Cavia porcellus RRM domain-containing protein (RBMX)

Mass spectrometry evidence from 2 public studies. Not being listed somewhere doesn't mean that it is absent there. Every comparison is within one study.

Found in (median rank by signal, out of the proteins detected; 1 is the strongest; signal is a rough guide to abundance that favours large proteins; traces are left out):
retina; no. 55 of 6600 (1 study)
choroid; no. 180 of 6700 (1 study)
sclera; no. 650 of 6100 (1 study)

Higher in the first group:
aortic constriction plus isoproterenol heart failure vs sham control — left ventricle free wall of guinea pig hearts — 1.3x (n=4)